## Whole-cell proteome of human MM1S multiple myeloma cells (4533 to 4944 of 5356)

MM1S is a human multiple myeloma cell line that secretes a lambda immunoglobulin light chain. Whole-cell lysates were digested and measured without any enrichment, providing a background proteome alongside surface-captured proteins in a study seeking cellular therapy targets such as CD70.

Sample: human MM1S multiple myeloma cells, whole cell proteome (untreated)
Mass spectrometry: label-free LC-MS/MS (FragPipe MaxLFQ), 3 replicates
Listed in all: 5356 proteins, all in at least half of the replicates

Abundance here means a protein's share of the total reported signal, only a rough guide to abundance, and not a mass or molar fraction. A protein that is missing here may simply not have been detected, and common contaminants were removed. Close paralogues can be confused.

| Rank | Symbol | Protein name | Share (ppm) |
| --- | --- | --- | --- |
| 4533 | PLEKHA7 | Pleckstrin homology domain-containing family A member 7 | 21 |
| 4534 | FDXR | NADPH:adrenodoxin oxidoreductase, mitochondrial | 21 |
| 4535 | TUBGCP6 | Gamma-tubulin complex component 6 | 21 |
| 4536 | GSTZ1 | Maleylacetoacetate isomerase | 21 |
| 4537 | ZNF217 | Zinc finger protein 217 | 21 |
| 4538 | ACSS2 | Acetyl-coenzyme A synthetase, cytoplasmic | 21 |
| 4539 | CINP | Cyclin-dependent kinase 2-interacting protein | 21 |
| 4540 | ASAP1 | Arf-GAP with SH3 domain, ANK repeat and PH domain-containing protein 1 | 21 |
| 4541 | NAXD | ATP-dependent (S)-NAD(P)H-hydrate dehydratase | 21 |
| 4542 | NME7 | Nucleoside diphosphate kinase homolog 7 | 21 |
| 4543 | CD276 | CD276 antigen | 21 |
| 4544 | CSTF2T | Cleavage stimulation factor subunit 2 tau variant | 21 |
| 4545 | FAS | Tumor necrosis factor receptor superfamily member 6 | 21 |
| 4546 | PARP10 | Protein mono-ADP-ribosyltransferase PARP10 | 21 |
| 4547 | BMP2K | BMP-2-inducible protein kinase | 21 |
| 4548 | KIF22 | Kinesin-like protein KIF22 | 21 |
| 4549 | ZNF281 | Zinc finger protein 281 | 21 |
| 4550 | KIFAP3 | Kinesin-associated protein 3 | 21 |
| 4551 | PDSS2 | All trans-polyprenyl-diphosphate synthase PDSS2 | 20 |
| 4552 | ERCC2 | General transcription and DNA repair factor IIH helicase subunit XPD | 20 |
| 4553 | DENND4C | DENN domain-containing protein 4C | 20 |
| 4554 | MED24 | Mediator of RNA polymerase II transcription subunit 24 | 20 |
| 4555 | ERCC6L | DNA excision repair protein ERCC-6-like | 20 |
| 4556 | TOR1B | Torsin-1B | 20 |
| 4557 | COG3 | Conserved oligomeric Golgi complex subunit 3 | 20 |
| 4558 | RNF13 | E3 ubiquitin-protein ligase RNF13 | 20 |
| 4559 | TTC38 | Tetratricopeptide repeat protein 38 | 20 |
| 4560 | DTNBP1 | Dysbindin | 20 |
| 4561 | BNIP1 | Vesicle transport protein SEC20 | 20 |
| 4562 | CCR1 | C-C chemokine receptor type 1 | 20 |
| 4563 | BNIP2 | BCL2/adenovirus E1B 19 kDa protein-interacting protein 2 | 20 |
| 4564 | TRIP4 | Activating signal cointegrator 1 | 20 |
| 4565 | CEP55 | Centrosomal protein of 55 kDa | 20 |
| 4566 | FAM118A | Protein FAM118A | 20 |
| 4567 | FAM118B | Protein FAM118B | 20 |
| 4568 | PGGT1B | Geranylgeranyl transferase type-1 subunit beta | 20 |
| 4569 | SDE2 | Splicing regulator SDE2 | 20 |
| 4570 | MTFR1L | Mitochondrial fission regulator 1-like | 20 |
| 4571 | MED12 | Mediator of RNA polymerase II transcription subunit 12 | 20 |
| 4572 | CHD1 | Chromodomain-helicase-DNA-binding protein 1 | 20 |
| 4573 | MAEA | E3 ubiquitin-protein transferase MAEA | 20 |
| 4574 | MYOM2 | Myomesin-2 | 20 |
| 4575 | GLE1 | mRNA export factor GLE1 | 20 |
| 4576 | MRGBP | MRG/MORF4L-binding protein | 20 |
| 4577 | B3GLCT | Beta-1,3-glucosyltransferase | 20 |
| 4578 | TMEM168 | Transmembrane protein 168 | 20 |
| 4579 | CASK | Peripheral plasma membrane protein CASK | 20 |
| 4580 | GCFC2 | Intron Large complex component GCFC2 | 20 |
| 4581 | ATXN2 | Ataxin-2 | 20 |
| 4582 | NR3C1 | Glucocorticoid receptor | 20 |
| 4583 | WASHC2C | WASH complex subunit 2C | 20 |
| 4584 | BLOC1S5 | Biogenesis of lysosome-related organelles complex 1 subunit 5 | 20 |
| 4585 | RFK | Riboflavin kinase | 20 |
| 4586 | MEN1 | Menin | 20 |
| 4587 | PLBD2 | Putative phospholipase B-like 2 | 20 |
| 4588 | BPHL | Serine hydrolase BPHL | 20 |
| 4589 | AGAP3 | Arf-GAP with GTPase, ANK repeat and PH domain-containing protein 3 | 20 |
| 4590 | SAC3D1 | SAC3 domain-containing protein 1 | 20 |
| 4591 | ATG9A | Autophagy-related protein 9A | 20 |
| 4592 | RIOK3 | Serine/threonine-protein kinase RIO3 | 20 |
| 4593 | CPEB4 | Cytoplasmic polyadenylation element-binding protein 4 | 20 |
| 4594 | MAP4K2 | Mitogen-activated protein kinase kinase kinase kinase 2 | 20 |
| 4595 | INTS10 | Integrator complex subunit 10 | 20 |
| 4596 | N4BP2 | NEDD4-binding protein 2 | 20 |
| 4597 | ALKBH7 | Alpha-ketoglutarate-dependent dioxygenase alkB homolog 7, mitochondrial | 20 |
| 4598 | TRAPPC10 | Trafficking protein particle complex subunit 10 | 20 |
| 4599 | BMI1 | Polycomb complex protein BMI-1 | 20 |
| 4600 | INO80 | Chromatin-remodeling ATPase INO80 | 20 |
| 4601 | MCRS1 | Microspherule protein 1 | 20 |
| 4602 | BAZ2A | Bromodomain adjacent to zinc finger domain protein 2A | 20 |
| 4603 | SNTB1 | Beta-1-syntrophin | 20 |
| 4604 | TMEM135 | Transmembrane protein 135 | 20 |
| 4605 | CTDSPL2 | CTD small phosphatase-like protein 2 | 20 |
| 4606 | GINS4 | DNA replication complex GINS protein SLD5 | 20 |
| 4607 | SLFN5 | Schlafen family member 5 | 20 |
| 4608 | COQ5 | 2-methoxy-6-polyprenyl-1,4-benzoquinol methylase, mitochondrial | 20 |
| 4609 | CNPY4 | Protein canopy homolog 4 | 20 |
| 4610 | KDM4B | Lysine-specific demethylase 4B | 20 |
| 4611 | ROCK2 | Rho-associated protein kinase 2 | 20 |
| 4612 | WDR76 | WD repeat-containing protein 76 | 20 |
| 4613 | TANGO2 | Transport and Golgi organization protein 2 homolog | 20 |
| 4614 | MPP1 | 55 kDa erythrocyte membrane protein | 20 |
| 4615 | BCL7C | B-cell CLL/lymphoma 7 protein family member C | 20 |
| 4616 | TIMM17A | Mitochondrial import inner membrane translocase subunit Tim17-A | 20 |
| 4617 | ATXN3 | Ataxin-3 | 20 |
| 4618 | IL6ST | Interleukin-6 receptor subunit beta | 20 |
| 4619 | ARRDC1 | Arrestin domain-containing protein 1 | 20 |
| 4620 | CHEK1 | Serine/threonine-protein kinase Chk1 | 20 |
| 4621 | USP4 | Ubiquitin carboxyl-terminal hydrolase 4 | 20 |
| 4622 | MRPS12 | Small ribosomal subunit protein uS12m | 20 |
| 4623 | EHMT2 | Histone-lysine N-methyltransferase EHMT2 | 20 |
| 4624 | RRAS2 | Ras-related protein R-Ras2 | 20 |
| 4625 | MED10 | Mediator of RNA polymerase II transcription subunit 10 | 20 |
| 4626 | ANAPC2 | Anaphase-promoting complex subunit 2 | 20 |
| 4627 | TMEM209 | Transmembrane protein 209 | 20 |
| 4628 | SENP1 | Sentrin-specific protease 1 | 20 |
| 4629 | RAB11FIP5 | Rab11 family-interacting protein 5 | 20 |
| 4630 | BAZ1A | Bromodomain adjacent to zinc finger domain protein 1A | 20 |
| 4631 | CTSZ | Cathepsin Z | 20 |
| 4632 | LIPE | Hormone-sensitive lipase | 20 |
| 4633 | FUCA2 | Plasma alpha-L-fucosidase | 20 |
| 4634 | BLOC1S3 | Biogenesis of lysosome-related organelles complex 1 subunit 3 | 20 |
| 4635 | QRSL1 | Glutamyl-tRNA(Gln) amidotransferase subunit A, mitochondrial | 20 |
| 4636 | NUB1 | NEDD8 ultimate buster 1 | 20 |
| 4637 | MID1IP1 | Mid1-interacting protein 1 | 20 |
| 4638 | EPB41L1 | Band 4.1-like protein 1 | 20 |
| 4639 | ALG13 | UDP-N-acetylglucosamine transferase subunit ALG13 | 19 |
| 4640 | TRAPPC6A | Trafficking protein particle complex subunit 6A | 19 |
| 4641 | GLCCI1 | Glucocorticoid-induced transcript 1 protein | 19 |
| 4642 | ULK3 | Serine/threonine-protein kinase ULK3 | 19 |
| 4643 | DOCK11 | Dedicator of cytokinesis protein 11 | 19 |
| 4644 | KDM3A | Lysine-specific demethylase 3A | 19 |
| 4645 | MVK | Mevalonate kinase | 19 |
| 4646 | ZMYND11 | Zinc finger MYND domain-containing protein 11 | 19 |
| 4647 | HPS3 | BLOC-2 complex member HPS3 | 19 |
| 4648 | SRFBP1 | Serum response factor-binding protein 1 | 19 |
| 4649 | POLR3D | DNA-directed RNA polymerase III subunit RPC4 | 19 |
| 4650 | ACAD8 | Isobutyryl-CoA dehydrogenase, mitochondrial | 19 |
| 4651 | DCAKD | Dephospho-CoA kinase domain-containing protein | 19 |
| 4652 | TAF2 | Transcription initiation factor TFIID subunit 2 | 19 |
| 4653 | YBEY | Endoribonuclease YbeY | 19 |
| 4654 | HERC5 | E3 ISG15--protein ligase HERC5 | 19 |
| 4655 | YPEL5 | Protein yippee-like 5 | 19 |
| 4656 | AGL | Glycogen debranching enzyme | 19 |
| 4657 | NKAP | NF-kappa-B-activating protein | 19 |
| 4658 | RANGRF | Ran guanine nucleotide release factor | 19 |
| 4659 | RAB3IP | Rab-3A-interacting protein | 19 |
| 4660 | RAPGEF6 | Rap guanine nucleotide exchange factor 6 | 19 |
| 4661 | SCLY | Selenocysteine lyase | 19 |
| 4662 | ZC3H13 | Zinc finger CCCH domain-containing protein 13 | 19 |
| 4663 | CTSO | Cathepsin O | 19 |
| 4664 | PHF8 | Histone lysine demethylase PHF8 | 19 |
| 4665 | WDR89 | WD repeat-containing protein 89 | 19 |
| 4666 | PDE4DIP | Myomegalin | 19 |
| 4667 | PDK2 | [Pyruvate dehydrogenase (acetyl-transferring)] kinase isozyme 2, mitochondrial | 19 |
| 4668 | RPIA | Ribose-5-phosphate isomerase | 19 |
| 4669 | SRCAP | Helicase SRCAP | 19 |
| 4670 | DNAJB2 | DnaJ homolog subfamily B member 2 | 19 |
| 4671 | CSGALNACT2 | Chondroitin sulfate N-acetylgalactosaminyltransferase 2 | 19 |
| 4672 | SMPDL3A | Cyclic GMP-AMP phosphodiesterase SMPDL3A | 19 |
| 4673 | METTL17 | Ribosome assembly protein METTL17, mitochondrial | 19 |
| 4674 | GMIP | GEM-interacting protein | 19 |
| 4675 | RPF1 | Ribosome production factor 1 | 19 |
| 4676 | ESCO2 | N-acetyltransferase ESCO2 | 19 |
| 4677 | TMEM106B | Transmembrane protein 106B | 19 |
| 4678 | CDK7 | Cyclin-dependent kinase 7 | 19 |
| 4679 | ELP6 | Elongator complex protein 6 | 19 |
| 4680 | TFAP4 | Transcription factor AP-4 | 19 |
| 4681 | HSCB | Iron-sulfur cluster co-chaperone protein HscB | 19 |
| 4682 | TTK | Dual specificity protein kinase TTK | 19 |
| 4683 | TMEM131 | Transmembrane protein 131 | 19 |
| 4684 | CD99 | CD99 antigen | 19 |
| 4685 | MLYCD | Malonyl-CoA decarboxylase, mitochondrial | 19 |
| 4686 | RARA | Retinoic acid receptor alpha | 19 |
| 4687 | DGUOK | Deoxyguanosine kinase, mitochondrial | 19 |
| 4688 | ARHGEF12 | Rho guanine nucleotide exchange factor 12 | 19 |
| 4689 | KIAA0930 | Uncharacterized protein KIAA0930 | 19 |
| 4690 | STRN4 | Striatin-4 | 19 |
| 4691 | KIAA1217 | Sickle tail protein homolog | 19 |
| 4692 | TGFBRAP1 | Transforming growth factor-beta receptor-associated protein 1 | 19 |
| 4693 | MACC1 | Metastasis-associated in colon cancer protein 1 | 19 |
| 4694 | MFN1 | Mitofusin-1 | 19 |
| 4695 | CDK4 | Cyclin-dependent kinase 4 | 19 |
| 4696 | CPPED1 | Serine/threonine-protein phosphatase CPPED1 | 19 |
| 4697 | RAPH1 | Ras-associated and pleckstrin homology domains-containing protein 1 | 19 |
| 4698 | CABLES1 | CDK5 and ABL1 enzyme substrate 1 | 19 |
| 4699 | TRIM65 | E3 ubiquitin-protein ligase TRIM65 | 19 |
| 4700 | PAN2 | PAN2-PAN3 deadenylation complex catalytic subunit PAN2 | 19 |
| 4701 | FLYWCH1 | FLYWCH-type zinc finger-containing protein 1 | 19 |
| 4702 | GOLGA4 | Golgin subfamily A member 4 | 19 |
| 4703 | HLCS | Biotin--protein ligase | 19 |
| 4704 | CERS6 | Ceramide synthase 6 | 19 |
| 4705 | MMTAG2 | Multiple myeloma tumor-associated protein 2 | 19 |
| 4706 | KIF1B | Kinesin-like protein KIF1B | 19 |
| 4707 | PUS3 | tRNA pseudouridine(38/39) synthase | 19 |
| 4708 | RPTOR | Regulatory-associated protein of mTOR | 19 |
| 4709 | DENND4A | C-myc promoter-binding protein | 19 |
| 4710 | PKNOX1 | Homeobox protein PKNOX1 | 19 |
| 4711 | CHSY1 | Chondroitin sulfate synthase 1 | 19 |
| 4712 | CD37 | Leukocyte antigen CD37 | 19 |
| 4713 | PPP2R2D | Serine/threonine-protein phosphatase 2A 55 kDa regulatory subunit B delta isoform | 19 |
| 4714 | CD300A | CMRF35-like molecule 8 | 19 |
| 4715 | SMARCAD1 | SWI/SNF-related matrix-associated actin-dependent regulator of chromatin subfamily A containing DEAD/H box 1 | 19 |
| 4716 | LRRC1 | Leucine-rich repeat-containing protein 1 | 19 |
| 4717 | PPFIBP2 | Liprin-beta-2 | 19 |
| 4718 | STS | Steryl-sulfatase | 19 |
| 4719 | RHOQ | Rho-related GTP-binding protein RhoQ | 19 |
| 4720 | TRMU | Mitochondrial tRNA-specific 2-thiouridylase 1 | 19 |
| 4721 | AFMID | Kynurenine formamidase | 19 |
| 4722 | UVRAG | UV radiation resistance-associated gene protein | 19 |
| 4723 | FARS2 | Phenylalanine--tRNA ligase, mitochondrial | 19 |
| 4724 | RAB28 | Ras-related protein Rab-28 | 19 |
| 4725 | KIF18B | Kinesin-like protein KIF18B | 19 |
| 4726 | CUSTOS | Protein CUSTOS | 19 |
| 4727 | SNX29 | Sorting nexin-29 | 19 |
| 4728 | CLDND1 | Claudin domain-containing protein 1 | 19 |
| 4729 | RAD18 | E3 ubiquitin-protein ligase RAD18 | 19 |
| 4730 | ITGB2 | Integrin beta-2 | 18 |
| 4731 | ATG13 | Autophagy-related protein 13 | 18 |
| 4732 | POLR3F | DNA-directed RNA polymerase III subunit RPC6 | 18 |
| 4733 | EDEM1 | ER degradation-enhancing alpha-mannosidase-like protein 1 | 18 |
| 4734 | DCAF16 | DDB1- and CUL4-associated factor 16 | 18 |
| 4735 | SGPL1 | Sphingosine-1-phosphate lyase 1 | 18 |
| 4736 | ATP13A3 | Polyamine-transporting ATPase 13A3 | 18 |
| 4737 | VEZT | Vezatin | 18 |
| 4738 | EIF4ENIF1 | Eukaryotic translation initiation factor 4E transporter | 18 |
| 4739 | VRK3 | Serine/threonine-protein kinase VRK3 | 18 |
| 4740 | FBXO38 | F-box only protein 38 | 18 |
| 4741 | HMGXB4 | HMG domain-containing protein 4 | 18 |
| 4742 | MYL12B | Myosin regulatory light chain 12B | 18 |
| 4743 | GUF1 | Translation factor GUF1, mitochondrial | 18 |
| 4744 | SPPL2B | Signal peptide peptidase-like 2B | 18 |
| 4745 | DFFB | DNA fragmentation factor subunit beta | 18 |
| 4746 | TMEM65 | Transmembrane protein 65 | 18 |
| 4747 | ZFTRAF1 | Zinc finger TRAF-type-containing protein 1 | 18 |
| 4748 | TAF4 | Transcription initiation factor TFIID subunit 4 | 18 |
| 4749 | EP400 | E1A-binding protein p400 | 18 |
| 4750 | TBC1D22A | TBC1 domain family member 22A | 18 |
| 4751 | ZDHHC5 | Palmitoyltransferase ZDHHC5 | 18 |
| 4752 | VAMP4 | Vesicle-associated membrane protein 4 | 18 |
| 4753 | EYA3 | Protein phosphatase EYA3 | 18 |
| 4754 | CPNE8 | Copine-8 | 18 |
| 4755 | RETREG2 | Reticulophagy regulator 2 | 18 |
| 4756 | GDE1 | Glycerophosphodiester phosphodiesterase 1 | 18 |
| 4757 | RBM33 | RNA-binding protein 33 | 18 |
| 4758 | MROH1 | Maestro heat-like repeat-containing protein family member 1 | 18 |
| 4759 | DLGAP4 | Disks large-associated protein 4 | 18 |
| 4760 | ACTN1 | Alpha-actinin-1 | 18 |
| 4761 | INTS1 | Integrator complex subunit 1 | 18 |
| 4762 | CCNDBP1 | Cyclin-D1-binding protein 1 | 18 |
| 4763 | HPS5 | BLOC-2 complex member HPS5 | 18 |
| 4764 | DPF3 | Zinc finger protein DPF3 | 18 |
| 4765 | PLEKHO1 | Pleckstrin homology domain-containing family O member 1 | 18 |
| 4766 | SMAD1 | Mothers against decapentaplegic homolog 1 | 18 |
| 4767 | RBMX2 | RNA-binding motif protein, X-linked 2 | 18 |
| 4768 | CHD1L | Chromodomain-helicase-DNA-binding protein 1-like | 18 |
| 4769 | TXNL4B | Thioredoxin-like protein 4B | 18 |
| 4770 | ZKSCAN1 | Zinc finger protein with KRAB and SCAN domains 1 | 18 |
| 4771 | ITGA8 | Integrin alpha-8 | 18 |
| 4772 | NAA16 | N-alpha-acetyltransferase 16, NatA auxiliary subunit | 18 |
| 4773 | MTHFR | Methylenetetrahydrofolate reductase (NADPH) | 18 |
| 4774 | ECD | Protein ecdysoneless homolog | 18 |
| 4775 | TBC1D13 | TBC1 domain family member 13 | 18 |
| 4776 | MKRN2 | E3 ubiquitin-protein ligase makorin-2 | 18 |
| 4777 | ATF2 | Cyclic AMP-dependent transcription factor ATF-2 | 18 |
| 4778 | ZGPAT | Zinc finger CCCH-type with G patch domain-containing protein | 18 |
| 4779 | RFX5 | DNA-binding protein RFX5 | 18 |
| 4780 | ALKBH2 | DNA oxidative demethylase ALKBH2 | 18 |
| 4781 | CRTAP | Cartilage-associated protein | 18 |
| 4782 | WDR41 | WD repeat-containing protein 41 | 18 |
| 4783 | CHPF2 | Chondroitin sulfate glucuronyltransferase | 18 |
| 4784 | PRR15 | Proline-rich protein 15 | 18 |
| 4785 | PEX5 | Peroxisomal targeting signal 1 receptor | 18 |
| 4786 | GGPS1 | Geranylgeranyl pyrophosphate synthase | 18 |
| 4787 | PIGO | GPI ethanolamine phosphate transferase 3, catalytic subunit | 18 |
| 4788 | ANAPC13 | Anaphase-promoting complex subunit 13 | 18 |
| 4789 | LHPP | Phospholysine phosphohistidine inorganic pyrophosphate phosphatase | 18 |
| 4790 | PANK2 | Pantothenate kinase 2, mitochondrial | 18 |
| 4791 | VPS8 | Vacuolar protein sorting-associated protein 8 homolog | 18 |
| 4792 | PHF14 | PHD finger protein 14 | 18 |
| 4793 | LRRC8D | Volume-regulated anion channel subunit LRRC8D | 18 |
| 4794 | NUDT16L1 | Tudor-interacting repair regulator protein | 18 |
| 4795 | ERCC5 | DNA excision repair protein ERCC-5 | 18 |
| 4796 | HAUS8 | HAUS augmin-like complex subunit 8 | 18 |
| 4797 | RAD17 | Cell cycle checkpoint protein RAD17 | 18 |
| 4798 | RRM2B | Ribonucleoside-diphosphate reductase subunit M2 B | 18 |
| 4799 | GTPBP3 | 5-taurinomethyluridine-[tRNA] synthase subunit GTPB3, mitochondrial | 18 |
| 4800 | CRELD1 | Protein disulfide isomerase CRELD1 | 18 |
| 4801 | PTER | N-acetyltaurine hydrolase | 18 |
| 4802 | ATR | Serine/threonine-protein kinase ATR | 17 |
| 4803 | ANKLE2 | Ankyrin repeat and LEM domain-containing protein 2 | 17 |
| 4804 | PCBD2 | Pterin-4-alpha-carbinolamine dehydratase 2 | 17 |
| 4805 | MMGT1 | ER membrane protein complex subunit 5 | 17 |
| 4806 | MED25 | Mediator of RNA polymerase II transcription subunit 25 | 17 |
| 4807 | CCNY | Cyclin-Y | 17 |
| 4808 | MYO19 | Unconventional myosin-XIX | 17 |
| 4809 | DYNC1LI2 | Cytoplasmic dynein 1 light intermediate chain 2 | 17 |
| 4810 | RFXANK | DNA-binding protein RFXANK | 17 |
| 4811 | MANBA | Beta-mannosidase | 17 |
| 4812 | COG8 | Conserved oligomeric Golgi complex subunit 8 | 17 |
| 4813 | TPST2 | Protein-tyrosine sulfotransferase 2 | 17 |
| 4814 | CALCOCO2 | Calcium-binding and coiled-coil domain-containing protein 2 | 17 |
| 4815 | GPATCH2 | G patch domain-containing protein 2 | 17 |
| 4816 | NCOA3 | Nuclear receptor coactivator 3 | 17 |
| 4817 | ARFRP1 | ADP-ribosylation factor-related protein 1 | 17 |
| 4818 | FCSK | L-fucose kinase | 17 |
| 4819 | EHBP1 | EH domain-binding protein 1 | 17 |
| 4820 | ADAM17 | Disintegrin and metalloproteinase domain-containing protein 17 | 17 |
| 4821 | ITFG1 | T-cell immunomodulatory protein | 17 |
| 4822 | WDHD1 | WD repeat and HMG-box DNA-binding protein 1 | 17 |
| 4823 | TBC1D7 | TBC1 domain family member 7 | 17 |
| 4824 | CEP43 | Centrosomal protein 43 | 17 |
| 4825 | TAF9 | Transcription initiation factor TFIID subunit 9 | 17 |
| 4826 | MOB2 | MOB kinase activator 2 | 17 |
| 4827 | BRD3 | Bromodomain-containing protein 3 | 17 |
| 4828 | INTS15 | Integrator complex subunit 15 | 17 |
| 4829 | PTDSS1 | Phosphatidylserine synthase 1 | 17 |
| 4830 | DLG3 | Disks large homolog 3 | 17 |
| 4831 | ZNF800 | Zinc finger protein 800 | 17 |
| 4832 | ELOVL1 | Very long chain fatty acid elongase 1 | 17 |
| 4833 | MAU2 | MAU2 chromatid cohesion factor homolog | 17 |
| 4834 | TMCC3 | Transmembrane and coiled-coil domain protein 3 | 17 |
| 4835 | HERPUD1 | Homocysteine-responsive endoplasmic reticulum-resident ubiquitin-like domain member 1 protein | 17 |
| 4836 | VRK2 | Serine/threonine-protein kinase VRK2 | 17 |
| 4837 | ZNF384 | Zinc finger protein 384 | 17 |
| 4838 | C1orf21 | Uncharacterized protein C1orf21 | 17 |
| 4839 | PDE5A | cGMP-specific 3',5'-cyclic phosphodiesterase | 17 |
| 4840 | ZNHIT6 | Box C/D snoRNA protein 1 | 17 |
| 4841 | SETD1A | Histone-lysine N-methyltransferase SETD1A | 17 |
| 4842 | TBC1D10A | TBC1 domain family member 10A | 17 |
| 4843 | SIK3 | Serine/threonine-protein kinase SIK3 | 17 |
| 4844 | CCDC137 | Coiled-coil domain-containing protein 137 | 17 |
| 4845 | SARM1 | NAD(+) hydrolase SARM1 | 17 |
| 4846 | TTC33 | Tetratricopeptide repeat protein 33 | 17 |
| 4847 | TBC1D4 | TBC1 domain family member 4 | 17 |
| 4848 | TMEM102 | Transmembrane protein 102 | 17 |
| 4849 | MLST8 | Target of rapamycin complex subunit LST8 | 17 |
| 4850 | ELP4 | Elongator complex protein 4 | 17 |
| 4851 | HELZ2 | 3'-5' exoribonuclease HELZ2 | 17 |
| 4852 | JMJD1C | Probable JmjC domain-containing histone demethylation protein 2C | 17 |
| 4853 | KLC2 | Kinesin light chain 2 | 17 |
| 4854 | DROSHA | Ribonuclease 3 | 17 |
| 4855 | ZNF24 | Zinc finger protein 24 | 17 |
| 4856 | ZMYM3 | Zinc finger MYM-type protein 3 | 17 |
| 4857 | GPC6 | Glypican-6 | 17 |
| 4858 | PLEKHA8 | Pleckstrin homology domain-containing family A member 8 | 17 |
| 4859 | RNASEL | 2-5A-dependent ribonuclease | 17 |
| 4860 | DUSP3 | Dual specificity protein phosphatase 3 | 17 |
| 4861 | COQ8B | Atypical kinase COQ8B, mitochondrial | 17 |
| 4862 | SCAF8 | SR-related and CTD-associated factor 8 | 17 |
| 4863 | PDP1 | [Pyruvate dehydrogenase [acetyl-transferring]]-phosphatase 1, mitochondrial | 17 |
| 4864 | ANKRD12 | Ankyrin repeat domain-containing protein 12 | 17 |
| 4865 | EDEM2 | ER degradation-enhancing alpha-mannosidase-like protein 2 | 17 |
| 4866 | MINK1 | Misshapen-like kinase 1 | 17 |
| 4867 | NUSAP1 | Nucleolar and spindle-associated protein 1 | 17 |
| 4868 | POMGNT2 | Protein O-linked-mannose beta-1,4-N-acetylglucosaminyltransferase 2 | 17 |
| 4869 | ARHGAP15 | Rho GTPase-activating protein 15 | 17 |
| 4870 | IFT27 | Intraflagellar transport protein 27 homolog | 17 |
| 4871 | QKI | KH domain-containing RNA-binding protein QKI | 17 |
| 4872 | SDHAF4 | Succinate dehydrogenase assembly factor 4, mitochondrial | 17 |
| 4873 | FAM111A | Serine protease FAM111A | 16 |
| 4874 | SLC4A7 | Sodium bicarbonate cotransporter 3 | 16 |
| 4875 | SMC5 | Structural maintenance of chromosomes protein 5 | 16 |
| 4876 | TMEM87A | Transmembrane protein 87A | 16 |
| 4877 | UTP23 | rRNA-processing protein UTP23 homolog | 16 |
| 4878 | RABEPK | Rab9 effector protein with kelch motifs | 16 |
| 4879 | EEF2K | Eukaryotic elongation factor 2 kinase | 16 |
| 4880 | EIF4G3 | Eukaryotic translation initiation factor 4 gamma 3 | 16 |
| 4881 | SLC7A6OS | Probable RNA polymerase II nuclear localization protein SLC7A6OS | 16 |
| 4882 | TCF25 | Ribosome quality control complex subunit TCF25 | 16 |
| 4883 | SIRT3 | NAD-dependent protein deacetylase sirtuin-3, mitochondrial | 16 |
| 4884 | ELL | RNA polymerase II elongation factor ELL | 16 |
| 4885 | HOOK2 | Protein Hook homolog 2 | 16 |
| 4886 | CDCA5 | Sororin | 16 |
| 4887 | UBR1 | E3 ubiquitin-protein ligase UBR1 | 16 |
| 4888 | NSMAF | Protein FAN | 16 |
| 4889 | HERC2 | E3 ubiquitin-protein ligase HERC2 | 16 |
| 4890 | CWF19L2 | CWF19-like protein 2 | 16 |
| 4891 | ARL6IP4 | ADP-ribosylation factor-like protein 6-interacting protein 4 | 16 |
| 4892 | GPD1L | Glycerol-3-phosphate dehydrogenase 1-like protein | 16 |
| 4893 | DHX34 | Probable ATP-dependent RNA helicase DHX34 | 16 |
| 4894 | RNF121 | E3 ubiquitin ligase RNF121 | 16 |
| 4895 | POGK | Pogo transposable element with KRAB domain | 16 |
| 4896 | MAP7D3 | MAP7 domain-containing protein 3 | 16 |
| 4897 | C2orf76 | UPF0538 protein C2orf76 | 16 |
| 4898 | MARF1 | Meiosis regulator and mRNA stability factor 1 | 16 |
| 4899 | STRIP1 | Striatin-interacting protein 1 | 16 |
| 4900 | DENND1C | DENN domain-containing protein 1C | 16 |
| 4901 | TRAT1 | T-cell receptor-associated transmembrane adapter 1 | 16 |
| 4902 | CCDC127 | Coiled-coil domain-containing protein 127 | 16 |
| 4903 | UBR3 | E3 ubiquitin-protein ligase UBR3 | 16 |
| 4904 | MCM3AP | Germinal-center associated nuclear protein | 16 |
| 4905 | GTF2A2 | Transcription initiation factor IIA subunit 2 | 16 |
| 4906 | TASOR | Protein TASOR | 16 |
| 4907 | ARID4B | AT-rich interactive domain-containing protein 4B | 16 |
| 4908 | LARP1B | La-related protein 1B | 16 |
| 4909 | DYNLL2 | Dynein light chain 2, cytoplasmic | 16 |
| 4910 | SIRT1 | NAD-dependent protein deacetylase sirtuin-1 | 16 |
| 4911 | PALLD | Palladin | 16 |
| 4912 | PIGG | GPI ethanolamine phosphate transferase 2, catalytic subunit | 16 |
| 4913 | SLMAP | Sarcolemmal membrane-associated protein | 16 |
| 4914 | KIF3B | Kinesin-like protein KIF3B | 16 |
| 4915 | NCOA2 | Nuclear receptor coactivator 2 | 16 |
| 4916 | CDK13 | Cyclin-dependent kinase 13 | 16 |
| 4917 | VPS72 | Vacuolar protein sorting-associated protein 72 homolog | 16 |
| 4918 | CLASRP | CLK4-associating serine/arginine rich protein | 16 |
| 4919 | C2CD2L | Phospholipid transfer protein C2CD2L | 16 |
| 4920 | TTPAL | Alpha-tocopherol transfer protein-like | 16 |
| 4921 | KDM5A | Lysine-specific demethylase 5A | 16 |
| 4922 | LMO7 | LIM domain only protein 7 | 16 |
| 4923 | RUBCN | Run domain Beclin-1-interacting and cysteine-rich domain-containing protein | 16 |
| 4924 | ATP9B | Probable phospholipid-transporting ATPase IIB | 16 |
| 4925 | PDF | Peptide deformylase, mitochondrial | 16 |
| 4926 | CDCA8 | Borealin | 16 |
| 4927 | RB1CC1 | RB1-inducible coiled-coil protein 1 | 16 |
| 4928 | MYD88 | Myeloid differentiation primary response protein MyD88 | 15 |
| 4929 | GFER | FAD-linked sulfhydryl oxidase ALR | 15 |
| 4930 | LRRC8A | Volume-regulated anion channel subunit LRRC8A | 15 |
| 4931 | GTF2H4 | General transcription factor IIH subunit 4 | 15 |
| 4932 | KLHDC4 | Kelch domain-containing protein 4 | 15 |
| 4933 | ZNHIT2 | Zinc finger HIT domain-containing protein 2 | 15 |
| 4934 | RPUSD3 | Mitochondrial mRNA pseudouridine synthase RPUSD3 | 15 |
| 4935 | ZNF451 | E3 SUMO-protein ligase ZNF451 | 15 |
| 4936 | HIRA | Protein HIRA | 15 |
| 4937 | FBXW11 | F-box/WD repeat-containing protein 11 | 15 |
| 4938 | RFX1 | MHC class II regulatory factor RFX1 | 15 |
| 4939 | POLG | DNA polymerase subunit gamma-1 | 15 |
| 4940 | LGALS8 | Galectin-8 | 15 |
| 4941 | ING5 | Inhibitor of growth protein 5 | 15 |
| 4942 | CARD11 | Caspase recruitment domain-containing protein 11 | 15 |
| 4943 | RNF214 | RING finger protein 214 | 15 |
| 4944 | DIS3L2 | DIS3-like exonuclease 2 | 15 |